**BBOX1 Gamma-butyrobetaine hydroxylase, Sus scrofa**

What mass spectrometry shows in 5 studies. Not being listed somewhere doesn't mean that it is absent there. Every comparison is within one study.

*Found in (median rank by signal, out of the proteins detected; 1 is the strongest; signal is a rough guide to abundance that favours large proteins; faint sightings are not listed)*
* kidney [#400 of 3300 (1 study)]
* liver [#1300 of 3700 (2 studies, 900 to 1700)]
* duodenum [#1600 of 3500 (1 study)]

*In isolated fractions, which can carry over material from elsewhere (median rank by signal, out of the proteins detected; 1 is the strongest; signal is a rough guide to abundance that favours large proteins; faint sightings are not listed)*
* kidney, cytosol [#140 of 1600 (1 study)]